Proteome of laser-microdissected tumor cell regions from a human gastric cancer FFPE section (1 to 371 of 1487)

A formalin-fixed, paraffin-embedded gastric cancer section from one patient was stained by multiplex immunohistochemistry. Pan-cytokeratin marked the epithelial cancer cells, α-smooth muscle actin marked cancer-associated fibroblasts and CD45 marked immune cells. Pan-cytokeratin-positive tumor regions were cut out by laser capture microdissection, digested and measured by data-independent acquisition on a Zeno TOF mass spectrometer.

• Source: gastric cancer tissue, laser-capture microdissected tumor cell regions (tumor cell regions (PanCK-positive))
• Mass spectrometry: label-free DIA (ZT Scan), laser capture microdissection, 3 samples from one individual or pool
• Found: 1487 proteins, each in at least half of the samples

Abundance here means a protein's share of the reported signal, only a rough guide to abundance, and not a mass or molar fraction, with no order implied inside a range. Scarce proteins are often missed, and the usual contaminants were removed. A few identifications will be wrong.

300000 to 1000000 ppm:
• KRT8

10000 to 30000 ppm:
• ACTG1
• S100A6

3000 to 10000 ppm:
• ALB
• ANXA2
• DEFA1/DEFA3
• EEF1A1/EEF1A1P5
• GAPDH
• H2AC4/H2AC25/H2AC6
• H2BC12/H2BC5/H2BC4/…
• H3C1
• H4C1
• KRT19
• LMNA
• PRDX1
• SLC25A5
• TGM2
• TUBB4B
• YWHAB

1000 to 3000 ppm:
• ACTBL2
• AHCY
• ALDOA
• ANXA1
• ANXA4
• ANXA5
• ASS1
• ATP5F1A
• CLTC
• DES
• DLST
• DSP
• EEF1G
• HSP90AB1
• HSPA1A/HSPA1B
• HSPA5
• HSPB1
• HSPD1
• HSPE1
• IGHA2
• KRT18
• LDHA
• LMNB2
• MT-CO2
• MYH9
• PCDHB15
• PKM
• PLEC
• PRDX3
• S100P
• SFN
• TOGARAM1
• TUBA1B
• UBB/UBC/RPS27A/…
• VIM

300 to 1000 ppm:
• ACTA2
• ACTN1
• AKR1C3
• ARF3/ARF1
• ARG1
• ARPC4
• ATP5F1B
• CAPN1
• CAT
• CFL1
• CLIC1
• CNDP2
• COPA
• COPB2
• CROCC
• CRYZ
• CS
• CTSD
• DDX39B
• EEF1D
• EEF2
• EIF4A2
• ENO1
• ENO2
• EPHX1
• EZR
• FABP5
• FBN1
• G6PD
• GANAB
• GMPS
• GOT2
• GSDMA
• GSN
• H1-10
• H1-4
• H2BC1
• H3-7
• HADHB
• HBB
• HNRNPA2B1
• HNRNPC
• HNRNPU
• HSD17B10
• HSD17B4
• HSP90AA1
• HSP90B1
• HSPA2
• HSPA8
• IDH2
• IGHA1
• IGHG1
• IGHG2
• IGHG3
• IQGAP1
• JUP
• LCN2
• LCP1
• LGALS3
• LGALS4
• LGALS7
• LRPPRC
• LYZ
• MACROH2A1
• MAL2
• MAPK1
• MDH2
• MIF
• MSN
• MTCH2
• MVP
• NCL
• NONO
• P4HB
• PDIA3
• PHB1
• PHB2
• POTEKP
• PPIA
• PRDX6
• PRKDC
• PSMA1
• PSME1
• RAB1A
• RAB7A
• RPL13
• RPL8
• RPS13
• RPS16
• RPS26
• RPS3
• RPS9
• RPSA
• S100A11
• S100A8
• S100A9
• SCCPDH
• SERPINA3
• SLC25A3
• SNRPB/SNRPN
• SOD2
• SPTBN1
• STIP1
• TAGLN2
• THEM6
• TKT
• TM9SF4
• TPM2
• TUBA4A
• TUBB
• TUBB2A
• TUFM
• TXN
• UQCRC1
• VAT1
• VCP
• VDAC1
• WDR1
• YWHAZ

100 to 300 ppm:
• ABHD14B
• ACAA1
• ACADVL
• ACAT1
• ACTN4
• ACTR3
• AFG3L2
• AHNAK
• AK2
• AKR1A1
• AKR1B10
• ALDH1A1
• ALDH2
• ALDH9A1
• AMACR
• ANXA11
• ANXA7
• AP2S1
• APMAP
• ARPC2
• ARPC3
• ARPC5
• ATM
• ATP2A2
• ATP5F1C
• ATP6V0A1
• ATP6V0D1
• ATP6V1A
• AZGP1
• BLMH
• C3
• CANX
• CAP1
• CAPG
• CCT2
• CCT3
• CCT4
• CCT5
• CCT6A
• CCT7
• CCT8
• COASY
• COL1A2
• COL6A3
• COPB1
• CORO1A
• CORO1B
• CPNE1
• CPSF6
• CTBP1
• CYB5R1
• CYB5R3
• DDOST
• DDX1
• DERL1
• DHRS9
• DHX9
• DLAT
• DYNC1H1
• ECHS1
• EIF3E
• EIF4B
• ELANE
• EPPK1
• EPRS1
• FLNA
• FN1
• GATD3
• GDI2
• GFPT1
• GNG12
• GOLM1
• GPX2
• GSR
• GSTO1
• H1-0
• HADHA
• HDHD3
• HEXB
• HIBCH
• HINT1
• HK1
• HLA-A
• HLA-DRB1
• HNRNPDL
• HNRNPR
• HSPA9
• IDH1
• IGHM
• IGKV3-20
• IGLC2/IGLC3
• JCHAIN
• KPNB1
• KRT20
• KRT7
• LAMB2
• LAMP1
• LAMP2
• LAP3
• LDHB
• LMAN2
• ME2
• MPO
• MYH10
• MYL6
• NAGK
• NME2
• NPM1
• NQO1
• NSF
• OGDH
• OLA1
• PA2G4
• PABPC1
• PARK7
• PCBP1
• PDIA4
• PDIA6
• PFKL
• PGD
• PGK1
• PIGR
• POR
• PPA1
• PPIB
• PRDX2
• PRDX5
• PSMA4
• PSMB2
• PSMD11
• PSME3
• PTBP1
• PYGL
• RAB11B
• RAB25
• RAB2A
• RAC1
• RACK1
• RAP1B
• RCC1
• RDH10
• RHOC/RHOA
• RNPEP
• RPL10A
• RPL18
• RPL27A
• RPL34
• RPL35A
• RPL6
• RPN1
• RPS15A
• RPS18
• RPS2
• RPS25
• RPS4X
• RPS6
• RRBP1
• RSL1D1
• S100A4
• SEC11A
• SERPINB5
• SERPINB6
• SERPINB8
• SHMT2
• SLC25A1
• SLC25A24
• SND1
• SNRPD3
• SON
• SORD
• SP100
• SPTAN1
• SQOR
• SRI
• SRSF3
• SRSF4/SRSF6
• SSBP1
• SYNGR2
• TALDO1
• TAPBP
• TCP1
• TF
• TLN1
• TMEM63A
• TPI1
• TPM3
• TPM4
• TPP1
• TPR
• TST
• TUBB6
• TYMP
• VCL
• VPS35
• WDR91
• XRCC5
• XRCC6
• YWHAE

Keratin 8 leads the list by a wide margin, and keratins 18 and 19, S100P, argininosuccinate synthase and annexin A4 are also high, which fits gastric adenocarcinoma epithelium. Albumin, neutrophil defensins and desmin are also present, so blood, neutrophils and nearby smooth muscle were caught in the cut regions.